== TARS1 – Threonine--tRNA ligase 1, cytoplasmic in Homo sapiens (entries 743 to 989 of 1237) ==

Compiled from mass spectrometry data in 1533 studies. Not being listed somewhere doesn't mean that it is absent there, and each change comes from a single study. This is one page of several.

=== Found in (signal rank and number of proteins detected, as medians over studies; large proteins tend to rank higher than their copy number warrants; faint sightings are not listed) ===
ascending colon | no. 910 of 2300 (1 study)
tumor-associated macrophages | no. 1300 of 4700 (2 studies, 630 to 2000)
LGG275 astrocytoma cells | no. 1400 of 5300 (1 study)
RH36 cells | no. 1300 of 4300 (1 study)
monocyte-derived mature dendritic cells (Homo sapiens with Human alphaherpesvirus 2) | no. 1200 of 3900 (1 study)
neurons | no. 1500 of 5800 (1 study)
brain | no. 1300 of 4500 (4 studies, 370 to 1700)
frontal lobe | no. 1100 of 3000 (1 study)
esophageal epithelium | no. 980 of 2500 (1 study)
upper respiratory tract swabs (Homo sapiens with Severe acute respiratory syndrome coronavirus 2) | no. 680 of 1200 (1 study)
stratum corneum | no. 1200 of 3500 (1 study)
mature monocyte-derived dendritic cells (Homo sapiens with human herpesvirus 2) | no. 1200 of 3800 (1 study)
fibroblastic foci | no. 880 of 2000 (2 studies, 850 to 910)
sputum | no. 930 of 2200 (2 studies, 880 to 980)
iPSC-derived macrophages | no. 1300 of 4500 (4 studies, 1200 to 1500)
occipital artery | no. 1300 of 4200 (1 study)
menstrual blood-derived mesenchymal stem cells | no. 720 of 1300 (1 study)
left atrium | no. 1500 of 5300 (1 study)
dorsolateral prefrontal cortex | no. 1100 of 2800 (1 study)
epithelium overlying fibroblastic foci | no. 1000 of 2500 (1 study)
placenta | no. 830 of 1600 (3 studies, 510 to 1400)
air-liquid interface bronchial epithelial cultures (Homo sapiens with Rhinovirus C) | no. 910 of 1900 (1 study)
kidney tubules | no. 1500 of 5000 (1 study)
HepaRG cells | no. 990 of 2200 (3 studies, 960 to 1200)
kidney | no. 1300 of 3600 (6 studies, 940 to 1900)
prostate | no. 1100 of 2500 (3 studies, 890 to 1200)
pheochromocytoma cells | no. 1300 of 3600 (1 study)
brown adipocytes | no. 1200 of 3100 (1 study)
left ventricle | no. 1500 of 5000 (5 studies, 1300 to 1800)
heart | no. 1300 of 3500 (4 studies, 1100 to 1800)
premotor cortex | no. 1300 of 3700 (1 study)
SCC-25 cells | no. 1300 of 3300 (1 study)
dentate gyrus | no. 1600 of 4900 (1 study)
entorhinal cortex | no. 1500 of 4800 (1 study)
proximal colon | no. 880 of 1600 (1 study)
decidua | no. 970 of 1900 (1 study)
tonsil | no. 1400 of 3600 (2 studies, 1200 to 1500)
medulla oblongata | no. 1200 of 2900 (1 study)
3D intestinal model (Homo sapiens with Entamoeba histolytica) | no. 800 of 1200 (1 study)
iPSC-derived cardioids | no. 1500 of 4600 (1 study)
frontal cortex | no. 1400 of 3900 (4 studies, 980 to 2000)
surgical drain fluid | no. 950 of 1700 (1 study)
mitral valve | no. 1300 of 3000 (1 study)
PEO1 cells | no. 1800 of 6300 (1 study)
temporal artery | no. 1500 of 4200 (1 study)
high-grade glioma | no. 1400 of 3500 (2 studies, 950 to 1800)
ocular surface | no. 940 of 1600 (1 study)
lung adenocarcinoma cells | no. 2000 of 7100 (2 studies, 870 to 3100)
skeletal muscle | no. 1400 of 3700 (6 studies, 1200 to 1600)
glioblastoma tumor | no. 1300 of 3100 (1 study)
thrombus | no. 1000 of 1800 (2 studies, 570 to 1400)
epidermal keratinocytes | no. 1300 of 2900 (3 studies, 850 to 1400)
temporal cortex | no. 1700 of 4800 (2 studies, 1500 to 1900)
iPSC-derived neural stem cells | no. 930 of 1500 (1 study)
NUGC-4 cells | no. 1200 of 2300 (1 study)
intervertebral disc (Homo sapiens with Mycobacterium tuberculosis) | no. 910 of 1400 (1 study)
tubulointerstitium | no. 890 of 1300 (1 study)
differentiated SH-SY5Y cells | no. 900 of 1300 (1 study)
melanoma tumor | no. 1300 of 2700 (1 study)
adrenal medulla | no. 1200 of 2400 (1 study)
terminal ileum | no. 970 of 1500 (1 study)
blood serum | no. 910 of 1300 (1 study)
hippocampus | no. 1600 of 4200 (3 studies, 1200 to 1600)
left ventricle myocardium | no. 1300 of 2700 (2 studies, 1300 to 1400)
small airway | no. 1300 of 2600 (1 study)
teratoma | no. 1500 of 3400 (1 study)
substantia nigra | no. 1800 of 5000 (2 studies, 1700 to 1900)
interventricular septum | no. 1900 of 5400 (1 study)
mature scar | no. 980 of 1400 (1 study)
right ventricle myocardium | no. 1300 of 2600 (1 study)
urine | no. 1200 of 2300 (1 study)
iPSC-derived neural stem cells (Homo sapiens with Dengue virus) | no. 1000 of 1500 (1 study)
anus | no. 1300 of 2600 (1 study)
visceral adipose tissue | no. 1300 of 2300 (3 studies, 1100 to 1300)
femoral artery | no. 1600 of 3600 (1 study)
duodenum | no. 1000 of 1500 (1 study)
HFE145 cells | no. 1300 of 2400 (1 study)
lung alveoli | no. 1100 of 1700 (1 study)
appendix | no. 1300 of 2000 (1 study)
semen | no. 1200 of 1800 (1 study)
right atrial appendage | no. 1800 of 3900 (1 study)
iris | no. 1500 of 2800 (1 study)
trigeminal ganglion | no. 1400 of 2300 (1 study)
amnion | no. 1400 of 2100 (1 study)
craniopharyngioma | no. 1800 of 3600 (1 study)
infrarenal aorta | no. 1500 of 2300 (1 study)
bile duct | no. 2100 of 4600 (1 study)
Purkinje cells | no. 1800 of 3400 (1 study)
carotid atherosclerotic plaque | no. 2100 of 4400 (1 study)
carotid artery | no. 1500 of 2200 (1 study)
sonicate fluid | no. 1700 of 2700 (1 study)
placental villi (Homo sapiens with Zika virus) | no. 1800 of 3200 (1 study)
N/TERT-1 keratinocytes | no. 2600 of 6900 (1 study)
thyroid | no. 1500 of 2200 (1 study)
induced hepatocytes | no. 2500 of 5900 (1 study)
skeletal muscle fibers | no. 1500 of 2200 (1 study)
aortic valve | no. 2000 of 3800 (1 study)
placental villi | no. 1900 of 3200 (1 study)
spleen | no. 1900 of 3200 (1 study)
bronchoalveolar lavage fluid | no. 2000 of 3200 (2 studies, 930 to 3100)
glioblastoma primary cells | no. 2000 of 3200 (1 study)
parietal cortex | no. 2200 of 3700 (1 study)
sensorimotor cortex | no. 2000 of 3200 (1 study)
middle temporal gyrus | no. 2100 of 3200 (1 study)
occipital cortex | no. 2400 of 3800 (1 study)
soleus muscle | no. 2800 of 4700 (2 studies, 1800 to 3700)
mammary xenograft tumor (Homo sapiens with Mus musculus) | no. 3700 of 8100 (1 study)
intracellular in epithelial cells (Pseudomonas aeruginosa with Homo sapiens) | no. 2800 of 4200 (1 study)
subcutaneous adipose tissue | no. 2700 of 3900 (3 studies, 1400 to 2700)

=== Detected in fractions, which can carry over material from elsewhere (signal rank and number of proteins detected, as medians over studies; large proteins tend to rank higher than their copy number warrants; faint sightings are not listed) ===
MOLM-13 cells, mitochondria | no. 58 of 2100 (1 study)
HEK293 cells, cytosol | no. 77 of 3500 (1 study)
MT-2 cells, culture medium (Homo sapiens with human T-lymphotropic virus 1) | no. 52 of 830 (1 study)
fibroblasts, cytosol (Homo sapiens with Murine respirovirus) | no. 140 of 5900 (1 study)
fibroblasts, cytosol | no. 140 of 6100 (1 study)
MDA-MB-231 cells, sheddome supernatant | no. 84 of 2100 (1 study)
H1703 cells, culture medium | no. 66 of 1100 (1 study)
MDA-MB-231 cells, culture medium | no. 110 of 2700 (3 studies, 45 to 160)
H3255 cells, culture medium | no. 61 of 840 (1 study)
Huh7 cells, culture medium | no. 80 of 1400 (1 study)
HEK293 cells, soluble fraction | no. 140 of 4300 (1 study)
MDA-MB-468 cells, culture medium | no. 120 of 2400 (1 study)
colorectal cancer cell lines, culture medium | no. 150 of 4100 (1 study)
HEK293F cells, cytoplasm | no. 180 of 5700 (1 study)
DiFi cells, extracellular nanoparticles | no. 89 of 1300 (1 study)
brain microvascular endothelial cells, culture medium | no. 100 of 1700 (1 study)
MHCCLM3 cells, extracellular vesicles | no. 97 of 1500 (1 study)
lung cancer cell lines, culture medium | no. 170 of 4100 (1 study)
LAPC-4 cells, extracellular vesicles | no. 200 of 5600 (1 study)
OE21 cells, culture medium | no. 94 of 1200 (1 study)
K562 cells, NP-40-soluble fraction | no. 210 of 5400 (1 study)
HL-60 cells, nucleus | no. 130 of 1900 (1 study)
SUIT-2 cells, culture medium | no. 140 of 1900 (1 study)
MIA PaCa-2 cells, soluble fraction | no. 140 of 2000 (1 study)
H1650 cells, culture medium | no. 87 of 730 (1 study)
HPDE cells, culture medium | no. 140 of 2000 (1 study)
HEK293T cells, gel filtration complex fractions | no. 130 of 1500 (1 study)
MDA-MB-231 cells, cytosol | no. 220 of 4200 (1 study)
PANC-1 cells, extracellular vesicles | no. 170 of 2500 (1 study)
HEK293F cells, cytosol | no. 190 of 2900 (1 study)
Expi293F cells, extracellular vesicles | no. 190 of 2900 (1 study)
K562 cells, lysosomal insoluble fraction | no. 220 of 3600 (1 study)
iPSC-derived cortical neurons, insoluble fraction | no. 210 of 3200 (1 study)
cancer-associated fibroblasts, culture medium | no. 240 of 4100 (1 study)
JEG-3 cells, extracellular vesicles (Homo sapiens with Zika virus) | no. 150 of 1600 (1 study)
LNCaP cells, extracellular vesicles | no. 230 of 3800 (1 study)
C91/PL cells, virions (Homo sapiens with Human T-lymphotropic virus 1) | no. 180 of 2100 (1 study)
JEG-3 cells, extracellular vesicles | no. 160 of 1600 (1 study)
MHCC97L cells, extracellular vesicles | no. 150 of 1500 (1 study)
HCT116 cells, cytoplasm | no. 220 of 3000 (2 studies, 200 to 230)
PANC-1 cells, culture medium | no. 190 of 2200 (2 studies, 170 to 210)
RKO cells, culture medium | no. 190 of 2200 (1 study)
glioblastoma cells, culture medium | no. 200 of 2300 (2 studies)
HCC4006 cells, culture medium | no. 120 of 850 (1 study)
MEG-01 cells, secretome | no. 210 of 2300 (1 study)
LN-308 cells, culture medium | no. 140 of 1100 (1 study)
A431 cells, culture medium | no. 150 of 1100 (1 study)
Huh7 cells, cytoplasm | no. 340 of 5700 (1 study)
pancreatic cancer cell lines, culture medium | no. 240 of 2900 (2 studies, 160 to 330)
HCC4011 cells, culture medium | no. 130 of 850 (1 study)
H1975 cells, culture medium | no. 160 of 1200 (1 study)
metastatic melanoma tissue, extracellular vesicles | no. 360 of 6000 (1 study)
T128 cells, cell surface | no. 250 of 2800 (1 study)
BxPC-3 cells, culture medium | no. 240 of 2600 (1 study)
primary NK cells, extracellular vesicles | no. 200 of 1700 (1 study)
LS1034 cells, culture medium | no. 360 of 5700 (1 study)
C-33 A cells, cytoplasm | no. 230 of 2300 (1 study)
MOLM-14 cells, extracellular vesicles | no. 260 of 2800 (1 study)
HS-5 cells, culture medium | no. 220 of 1900 (1 study)
pancreatic ductal adenocarcinoma cells, secretome | no. 270 of 3100 (1 study)
MCF-7 cells, extracellular vesicles | no. 230 of 2000 (4 studies, 26 to 570)
pancreatic cancer cell lines, cell surface | no. 300 of 3600 (1 study)
PC-3 cells, extracellular vesicles | no. 300 of 3600 (1 study)
prostate cancer cells, culture medium | no. 310 of 3600 (2 studies, 200 to 420)
bronchial epithelial cells, mucus | no. 330 of 4000 (1 study)
U937 cells, culture medium | no. 240 of 2100 (1 study)
HCT116 cells, culture medium | no. 270 of 2500 (1 study)
HF-TERT fibroblasts, cell surface (Homo sapiens with human cytomegalovirus) | no. 230 of 1700 (1 study)
cancer-associated myofibroblasts, culture medium | no. 180 of 1000 (1 study)
engineered vascular tissue, ECM-enriched extract (guanidine) | no. 500 of 7800 (1 study)
HUVEC, culture medium | no. 310 of 3100 (1 study)
KM12L4a cells, culture medium | no. 300 of 2700 (1 study)
BxPC-3 cells, extracellular vesicles (Homo sapiens with Rattus norvegicus) | no. 180 of 960 (1 study)
nasal epithelial cells, mucus | no. 370 of 4000 (1 study)
IMR-90 cells, soluble fraction | no. 490 of 7100 (1 study)
Jurkat cells, extracellular vesicles | no. 330 of 3100 (2 studies, 210 to 440)
Man-13 embryonic stem cells, culture medium | no. 290 of 2300 (1 study)
PLB-985 cells, extracellular vesicles | no. 240 of 1500 (1 study)
pancreatic stellate cells, culture medium | no. 280 of 2100 (1 study)
keratinocytes, culture medium | no. 250 of 1600 (1 study)
engineered vascular tissue, soluble extract | no. 570 of 8100 (1 study)
MDS-L cells, nucleus | no. 310 of 2400 (1 study)
HBEC34-KT cells, culture medium | no. 460 of 5000 (1 study)
HEK293T cells, FUS droplets | no. 310 of 2400 (1 study)
PLB-985 cells, extracellular vesicles (Homo sapiens with Aspergillus fumigatus) | no. 250 of 1500 (1 study)
HEK293 cells, culture medium | no. 330 of 2500 (1 study)
H522 cells, culture medium | no. 230 of 1300 (1 study)
MIA PaCa-2 cells, culture medium | no. 330 of 2600 (2 studies)
A549 cells, culture medium | no. 350 of 2900 (2 studies, 340 to 360)
BxPC-3 cells, extracellular vesicles | no. 400 of 3600 (2 studies, 140 to 660)
breast cancer bone metastatic cells, Dact1 condensates | no. 220 of 1100 (1 study)
foreskin fibroblasts, cytoplasm | no. 520 of 5900 (1 study)
brain microvascular endothelial cells, extracellular vesicles | no. 270 of 1500 (2 studies, 190 to 350)
HEK293T cells, culture medium | no. 280 of 1600 (1 study)
SW480 cells, culture medium | no. 510 of 5100 (1 study)
HaCaT cells, culture medium | no. 220 of 890 (2 studies, 200 to 240)
HEK293T cells, microsomes | no. 580 of 6400 (1 study)
DOK cells, migrasomes | no. 350 of 2300 (1 study)
fibroblasts, culture medium | no. 270 of 1300 (1 study)
IMR-90 cells, insoluble fraction | no. 650 of 7300 (1 study)
KG-1a cells, SMA-resistant membranes | no. 390 of 2700 (1 study)
bronchoalveolar lavage fluid, depleted of abundant proteins | no. 310 of 1700 (1 study)
naive pluripotent stem cells, chromatin | no. 590 of 5600 (1 study)
KE-37 cells, centrosomes | no. 430 of 3000 (1 study)
vascular smooth muscle cells, extracellular vesicles | no. 490 of 3900 (1 study)
BEAS-2B cells, cytoplasm | no. 500 of 3800 (1 study)
HUVEC, extracellular matrix deposit | no. 330 of 1700 (1 study)
MDA-MB-231 cells, extracellular vesicles | no. 350 of 1800 (4 studies, 40 to 440)
cerebral cortex, synaptoneurosomes | no. 600 of 5400 (1 study)
virions (Human betaherpesvirus 5 with Homo sapiens) | no. 390 of 2300 (2 studies, 350 to 440)
AsPC-1 cells, culture medium | no. 300 of 1300 (1 study)
BEAS-2B cells, nucleus | no. 500 of 3600 (1 study)
HCT116 cells, nucleus | no. 500 of 3500 (1 study)
trophectoderm stem cells, extracellular vesicles | no. 410 of 2300 (1 study)
HIPEC cells, extracellular vesicles (Homo sapiens with Human betaherpesvirus 5) | no. 420 of 2300 (1 study)
K562 cells, extracellular vesicles | no. 370 of 1700 (2 studies, 280 to 450)
ASC52telo cells, extracellular vesicles | no. 540 of 3700 (1 study)
K562 cells, lysosomes | no. 550 of 3700 (1 study)
H2228 cells, culture medium | no. 330 of 1300 (1 study)
pancreatic cancer cells, culture medium | no. 330 of 1300 (1 study)
apoptotic bodies, extracellular vesicles | no. 430 of 2200 (1 study)
breast cancer cell lines, culture medium | no. 350 of 1500 (1 study)
AMO-1 cells, cell surface | no. 460 of 2400 (2 studies, 370 to 540)
keratinocytes, integrin adhesion complexes | no. 350 of 1500 (1 study)
NGP cells, plasma membrane | no. 690 of 5500 (1 study)
spinal cord, synaptoneurosomes | no. 690 of 5500 (1 study)
A549 cells, late endosomes (Homo sapiens with Influenza A virus) | no. 790 of 7200 (1 study)
pancreatic cancer stem cells, culture medium | no. 350 of 1400 (1 study)
trophectoderm stem cells, nanovesicles | no. 430 of 2100 (1 study)
HaCaT cells, cell surface | no. 320 of 1100 (1 study)
blood serum, depleted of abundant proteins | no. 340 of 1200 (1 study)
BLaER1 cells, chromatin | no. 680 of 4800 (1 study)
L363 cells, cell surface | no. 540 of 3000 (1 study)
plasma cells, cell surface | no. 600 of 3500 (1 study)
MIHA cells, extracellular vesicles | no. 430 of 1800 (1 study)
HEK293T cells, lysosomes | no. 540 of 2600 (1 study)
HIPEC cells, extracellular vesicles | no. 500 of 2200 (1 study)
iPSC-derived motor neurons, synaptosomes | no. 620 of 3300 (1 study)